PACC1 (Proton-activated chloride channel) in Homo sapiens

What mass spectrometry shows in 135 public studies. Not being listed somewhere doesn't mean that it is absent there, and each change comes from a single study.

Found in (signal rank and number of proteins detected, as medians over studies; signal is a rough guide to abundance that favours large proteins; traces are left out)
  DU145 cells — no. 1700 of 6000 (1 study)
  head and neck squamous cell carcinoma tumor — no. 2200 of 9200 (1 study)
  cardiac endothelial cells — no. 2200 of 8400 (1 study)
  brain endothelial cells — no. 2200 of 8500 (1 study)
  blood outgrowth endothelial cells — no. 2300 of 8300 (1 study)
  kidney endothelial cells — no. 2300 of 8500 (1 study)
  lung endothelial cells — no. 2400 of 8500 (1 study)
  liver endothelial cells — no. 2700 of 8400 (1 study)
  aortic endothelial cells — no. 2900 of 8600 (1 study)
  OV231 cells — no. 2700 of 7200 (1 study)
  OCI-AML2 cells — no. 1700 of 2700 (1 study)
  3D bone model — no. 2100 of 3300 (1 study)
  LPS141 cells — no. 3100 of 6600 (1 study)
  Jurkat cells — no. 3300 of 7500 (5 studies, 3000 to 6300)
  differentiated neural progenitor cells — no. 3000 of 5900 (1 study)
  NCI-H660 cells — no. 3800 of 9500 (1 study)
  iPSC-derived dopaminergic neurons — no. 3700 of 8800 (1 study)
  MV4-11 cells — no. 3300 of 6700 (3 studies, 2600 to 3600)
  COR-L24 cells — no. 3800 of 8500 (1 study)
  2-cell embryo — no. 3200 of 6100 (1 study)
  KCNR cells — no. 3900 of 8700 (1 study)
  LNCaP cells — no. 3600 of 7400 (2 studies, 2000 to 5200)
  THP-1 cells — no. 3200 of 5500 (4 studies, 2900 to 4200)
  SH-SY5Y cells — no. 3900 of 8600 (8 studies, middle half 3400 to 4300)
  KYSE-270 cells — no. 4000 of 8300 (1 study)
  SK-N-BE(2) cells — no. 3900 of 7600 (1 study)
  U937 cells — no. 3000 of 4400 (1 study)
  iPSC-derived cortical neurons — no. 3100 of 4600 (1 study)
  monocyte-derived macrophages — no. 3500 of 5900 (3 studies, 3300 to 3700)
  MAST109 cells — no. 4200 of 8700 (1 study)
  HUVEC — no. 4300 of 8900 (2 studies, 2300 to 6300)
  MIA PaCa-2 cells — no. 4300 of 8600 (1 study)
  Mast97 cells — no. 4300 of 8700 (1 study)
  THP-1 macrophages — no. 3300 of 5100 (2 studies, 3300 to 3400)
  Flp-In T-REx 293 cells — no. 4200 of 8300 (1 study)
  Ewing sarcoma cells — no. 4000 of 7300 (1 study)
  HEK293T cells — no. 4000 of 7300 (8 studies, middle half 3600 to 4600)
  brain — no. 3900 of 6300 (1 study)
  iPSC-derived macrophages — no. 4700 of 9100 (1 study)
  SK-MEL-2 cells — no. 4000 of 6600 (1 study)
  umbilical vein endothelial cells — no. 4100 of 6500 (1 study)
  fibroblasts — no. 4500 of 7600 (1 study)
  SU.86.86 cells — no. 4600 of 7900 (1 study)
  glioma stem cells — no. 4800 of 8500 (2 studies, 3900 to 5700)
  iPSC-derived neurons — no. 4500 of 7500 (4 studies, 3700 to 5600)
  PSN1 cells — no. 4900 of 8900 (1 study)
  HEK293 cells — no. 4700 of 7700 (13 studies, middle half 3600 to 4900)
  MEG-01 cells — no. 4600 of 7300 (2 studies, 4100 to 5000)
  MelJuSo cells — no. 4400 of 6700 (1 study)
  SW1463 cells — no. 5000 of 8600 (1 study)
  HCT116 cells — no. 4800 of 7900 (4 studies, 1200 to 7000)
  CD8+ CAR-T cells — no. 4300 of 6400 (1 study)
  induced pluripotent stem cells — no. 4800 of 7800 (3 studies, 4700 to 5900)
  induced neurons — no. 5200 of 8700 (2 studies, 4300 to 6100)
  iPSC-derived endothelial cells — no. 4600 of 6700 (1 study)
  Ramos cells — no. 4700 of 6800 (1 study)
  BE(2)-C cells — no. 4900 of 7400 (1 study)
  AML cells — no. 4600 of 6600 (1 study)
  OV81.2 cells — no. 4800 of 7200 (1 study)
  HT-29 cells — no. 5000 of 7500 (1 study)
  A549 cells — no. 5100 of 7700 (2 studies)
  HMy2.C1R cells — no. 5300 of 7700 (1 study)
  CD4+ T cells — no. 5300 of 7700 (1 study)
  A375 cells — no. 5500 of 8000 (2 studies, 5400 to 5600)
  prostate cancer cells — no. 6000 of 9600 (1 study)
  Huh7 cells — no. 6000 of 9500 (2 studies, 4900 to 7100)
  T-REx-293 cells — no. 5900 of 8900 (1 study)
  D283 Med cells — no. 6500 of 9600 (1 study)
  SK-MEL-28 cells — no. 7000 of 11000 (1 study)
  MDA-MB-468 cells — no. 7000 of 11000 (1 study)
  Merkel cell carcinoma xenograft tumor (Homo sapiens with Mus musculus) — no. 7100 of 11000 (1 study)
  1321N1 cells — no. 7300 of 11000 (1 study)
  LS180 cells — no. 7400 of 11000 (1 study)

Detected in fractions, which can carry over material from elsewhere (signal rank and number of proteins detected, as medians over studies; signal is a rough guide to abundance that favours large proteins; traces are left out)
  MT-2 cells, extracellular vesicles (Homo sapiens with human T-lymphotropic virus 1) — no. 78 of 570 (1 study)
  SUP-B15 cells, cell surface — no. 250 of 2300 (1 study)
  NB-EBC1 cells, plasma membrane — no. 420 of 5000 (1 study)
  B-ALL cell lines, cell surface — no. 180 of 750 (1 study)
  BEL-1 cells, cell surface — no. 370 of 2300 (1 study)
  SH-SY5Y cells, plasma membrane — no. 530 of 4600 (1 study)
  T128 cells, cell surface — no. 410 of 2800 (1 study)
  IMR-5 cells, plasma membrane — no. 570 of 4500 (1 study)
  BV-173 cells, cell surface — no. 430 of 2500 (1 study)
  EBV B lymphoblastoid cells, cell surface — no. 480 of 2700 (1 study)
  SH-SY5Y cells, cell surface — no. 480 of 2300 (1 study)
  KOPN-8 cells, cell surface — no. 470 of 2100 (1 study)
  TOM-1 cells, cell surface — no. 530 of 2300 (1 study)
  A549 cells, early endosomes (Homo sapiens with Influenza A virus) — no. 1000 of 7400 (1 study)
  SK-N-AS cells, plasma membrane — no. 860 of 4400 (1 study)
  NLF cells, plasma membrane — no. 900 of 4300 (1 study)
  neuroblastoma xenograft, plasma membrane — no. 890 of 4300 (1 study)
  ARH-77 cells, cell surface — no. 680 of 2500 (1 study)
  NBL-S cells, plasma membrane — no. 1000 of 4800 (1 study)
  SK-N-BE(2)-C cells, plasma membrane — no. 1200 of 4900 (1 study)
  A549 cells, late endosomes (Homo sapiens with Influenza A virus) — no. 1600 of 7200 (1 study)

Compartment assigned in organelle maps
  plasma membrane — iNeurons

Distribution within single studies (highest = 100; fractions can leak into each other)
  biliary tract cancer cell lines 100, endometrium cancer cell lines 75, liver cancer cell lines 57, thyroid cancer cells 55, down to kidney cancer cell lines 31
  HCC1187 cells 100, BT-549 cells 85, HCC1954 cells 76, HCC70 cells 69, down to LCC2 cells 38
  HCC1143 cells 100, BT-20 cells 98, T47D cells 85, SUM149PT cells 69, down to CAL-51 cells 39
  HCC2157 cells 100, MDA-MB-468 cells 70, MDA-MB-231 cells 62, HCC1599 cells 58, down to HCC1937 cells 42
  SUP-B15 cells cell surface 100, BV-173 cells cell surface 50, EBV B lymphoblastoid cells cell surface 44, BEL-1 cells cell surface 43, down to RS4;11 cells cell surface 14
  MHH-CALL-3 cells 100, Kasumi-9 cells 92, COG-LL-319h cells 92, COG-LL-402h cells 90, down to COG-LL-394h cells 22
  COR-L24 cells 100, KYSE-270 cells 78, SU.86.86 cells 49, TT cells 17
  SK-N-AS cells 100, Jurkat cells 77, HEK293T cells 60, CAL-33 cells 39
  fractions of MDA-MB-231 cells: motile vesicles 100, large extracellular vesicles 81, blebbisomes 48, small extracellular vesicles 27

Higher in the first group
  ancestral SARS-CoV-2 (3 days) vs not infected — human Calu-3 lung adenocarcinoma cells — 1.3x (n=3)
  alpha variant SARS-CoV-2 (7 days) vs not infected — human Calu-3 lung adenocarcinoma cells — 1.6x (n=3)
  covalent PIN1 inhibitor CL41 vs DMSO — cultured human cells — 1.5x (n=2)
  embryoid body differentiation vs undifferentiated stem cells — embryoid bodies differentiated from human H9 embryonic stem cells vs human H9 embryonic stem cells — 1.6x (n=3)
  5 µM FRB44 vs untreated — patient-derived GNS166 glioma stem cells cultured as adherent neural stem cell cultures — 1.9x (n=4)
  5 µM FRB56 vs untreated — patient-derived GNS166 glioma stem cells cultured as adherent neural stem cell cultures — 2.4x (n=4)
  auxin-induced UPF1 depletion (18 h) vs DMSO — human HCT116 cells with auxin-inducible degron-tagged UPF1 — 1.6x (n=5)
  auxin-induced UPF1 depletion (24 h) vs DMSO — human HCT116 cells with auxin-inducible degron-tagged UPF1 — 1.7x (n=4)
  hypoxia (1% O2, 1 week) vs normoxia (21% O2) — human HEK293 wild-type cells — 1.6x (n=3)
  MG132 vs DMSO in complete medium — human HEK293T cells — 2.9x (n=4)
  LYSET knockout vs wild type — lysosomes purified from human HEK293T cells — 3.9x (n=3)
  Inflachromene (5 days) vs untreated — proliferative early-passage human IMR90 lung fibroblasts — 1.9x (n=3)
  hydrogen peroxide (2 h, lysed 24 h later) vs untreated — proliferative early-passage human IMR90 lung fibroblasts — 1.6x (n=3)
  Ngn2-induced neurons (18 days) vs hiPSCs — human hiPSC-derived Ngn2-induced neurons vs human hiPSCs — 3.2x (n=2)
  day 1 vs day 0 of neuronal differentiation — H9 human embryonic stem cells differentiating into induced neurons by NGN2 induction — 1.3x (n=2)
  day 2 vs day 0 of neuronal differentiation — H9 human embryonic stem cells differentiating into induced neurons by NGN2 induction — 1.8x (n=2)
  day 4 vs day 0 of neuronal differentiation — H9 human embryonic stem cells differentiating into induced neurons by NGN2 induction — 2.2x (n=2)
  day 6 vs day 0 of neuronal differentiation — H9 human embryonic stem cells differentiating into induced neurons by NGN2 induction — 2.9x (n=2); this study has 4 more such comparisons
  day 14 of neuronal induction vs undifferentiated iPSCs — human iPSC-derived cells carrying doxycycline-inducible NGN2, cultured feeder-free — 1.6x (n=3)
  iPSC 201B7 vs parental dermal fibroblasts — human induced pluripotent stem cells 201B7 vs human dermal fibroblasts HDF1388 in culture — 4.1x (n=3)
  day 3 of neuronal differentiation vs undifferentiated iPSCs — human KOLF2.1J iPSCs differentiated into neurons in culture — 1.9x (n=5)
  day 7 of neuronal differentiation vs undifferentiated iPSCs — human KOLF2.1J iPSCs differentiated into neurons in culture — 6.9x (n=5)
  day 10 of neuronal differentiation vs undifferentiated iPSCs — human KOLF2.1J iPSCs differentiated into neurons in culture — 3.5x (n=5)
  day 14 of neuronal differentiation vs undifferentiated iPSCs — human KOLF2.1J iPSCs differentiated into neurons in culture — 3.6x (n=5); this study has 2 more such comparisons
  day 4 of differentiation vs day 0 iPSCs — human Ff-I01 iPSCs differentiated into hepatocyte-like cells in 2D culture — 1.7x (n=2)
  pitavastatin (24 h) vs DMSO, in LacZ-expressing cells — chronically BRAF-inhibitor adapted human K029A melanoma cells — 1.4x (n=3)
  day 15 of differentiation vs day 0, wild type — human LUHMES cells differentiated towards neurons in culture — 1.7x (n=3)
  large cell neuroendocrine carcinoma vs adenocarcinoma — early-stage non-small cell lung cancer tumours — 1.7x (n=10)
  palbociclib (7 days) vs DMSO, in serum-containing medium — human MDA-MB-231 breast cancer cells — 1.5x (n=2)
  palbociclib (7 days) vs DMSO, serum-free medium for the last 24 h — human MDA-MB-231 breast cancer cells — 1.6x (n=3)
  WEHI-092 (10 µM, 24 h) vs DMSO — human MDA-MB-231 breast cancer cells — 1.6x (n=4)
  doxycycline-induced CDS2 knockout vs DMSO vehicle — human OMM2.5 uveal melanoma cells expressing Cas9 with a doxycycline-inducible CDS2 sgRNA — 1.4x (n=3)
  differentiated vs undifferentiated, wild type — human SH-SY5Y neuroblastoma cells — 2x (n=3)

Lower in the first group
  chronic heat stress 39 °C for 1 day vs 37 °C, wild type — human HEK293T cells — 1.6x (n=3)
  chronic heat stress 39 °C for 4 days vs 37 °C, wild type — human HEK293T cells — 1.6x (n=3)
  chronic heat stress 39 °C for 1 day vs 37 °C, Hsp90α knockout — human HEK293T cells — 1.6x (n=3)
  chronic heat stress 39 °C for 4 days vs 37 °C, Hsp90α knockout — human HEK293T cells — 1.8x (n=3)
  NDUFS2 knockout vs wild type — human HEK293T cells — 2x (n=3)
  MARCHF6 knockout vs non-targeting control — human HEK293T cells — 1.3x (n=3)
  induced hepatocytes vs iPSCs, both control — induced hepatocytes differentiated from human iPSCs in culture vs human induced pluripotent stem cells — quantified only in iPSC control (n=5)
  FAM134C-GFP rescue vs double knockout without rescue — human H9 embryonic stem cell-derived induced neurons at day 12 of differentiation — 1.4x (n=3)
  erdafitinib-resistant vs parental — human JMSU1 bladder cancer cells — 1.5x (n=3)
  long-term estrogen deprivation vs parental regular medium — human MCF7 breast cancer cells — 2.2x (n=3)
  radioresistant vs parental (radiosensitive) — human MDA-MB-231 triple-negative breast cancer cells — 2.6x (n=3)
  PRLX-93936 (500 nM, 10 h) vs DMSO — human PANC-1 pancreatic cancer cells — 1.8x (n=3)
  palbociclib alone (enlarged) vs palbociclib plus Torin1 for 6 days — human RPE1 cells arrested in G1 with palbociclib — 1.4x (n=3)
  MZ1-resistant vs parental — human SUM159 breast cancer cells — quantified only in parental (n=4)

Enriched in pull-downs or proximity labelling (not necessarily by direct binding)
  anti-PD-L1 proximity biotinylation pull-down vs IgG1 isotype control — streptavidin pull-downs of surface proximity-biotinylated proteins from human BLM melanoma cells — 5.5x (n=3)
  FLAG-ACAD11 pull-down vs empty vector control pull-down — anti-FLAG pull-downs from human HEK293 cells — 5.8x (n=5)
  with hydroxylamine vs without hydroxylamine — acyl-biotin exchange pull-downs from human HEK293T cells — quantified only in with hydroxylamine (n=2)
  endosome APEX2 (2xFYVE) vs cytosolic APEX2 (NES) — streptavidin pull-downs of APEX2-biotinylated proteins from human HEK293T cells — 12x (n=3)
  late endosome/lysosome APEX2 (LAMTOR1) vs cytosolic APEX2 (NES) — streptavidin pull-downs of APEX2-biotinylated proteins from human HEK293T cells — 4.2x (n=3)
  EMC1-myc (Bpa variants) pull-down vs empty vector control — anti-myc pull-downs from human HEK293T cells — quantified only in EMC1-myc Bpa (n=4)
  NDP52 IP vs control IP, both irradiated — human Group 3 medulloblastoma cells — quantified only in NDP52 IP irradiated (n=3)

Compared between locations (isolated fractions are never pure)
  late vs early endosomes, infected without amphotericin B — Homo sapiens A549 cells — 1.6x lower (n=3)
  HepG2 cells vs PH5CH hepatocytes — Homo sapiens — 2.6x lower (n=3)
  hiPS cells vs HEK293 cells, both carrying inducible KRAB-dCas9 — Homo sapiens — 2.6x lower (n=3)
  MoVes vs small EVs — extracellular vesicles from human MDA-MB-231 breast cancer cells — 3.8x higher (n=3)
  nucleus vs cytosol — human neural stem cells — 1.8x higher (n=4)

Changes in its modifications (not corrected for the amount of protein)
  S52 phosphorylation (Q9H813): 10% serum (10 min) vs untreated — human HepG2 cells — 210x lower (n=4)
  S53 phosphorylation (Q9H813): cisplatin for 24 h vs untreated, V5-CT45 cells — human OVCAR5 ovarian cancer cells — quantified only in CT45 cisplatin 24h (n=4)
  S54 phosphorylation (Q9H813): cisplatin for 24 h vs untreated, V5-CT45 cells — human OVCAR5 ovarian cancer cells — quantified only in CT45 cisplatin 24h (n=4)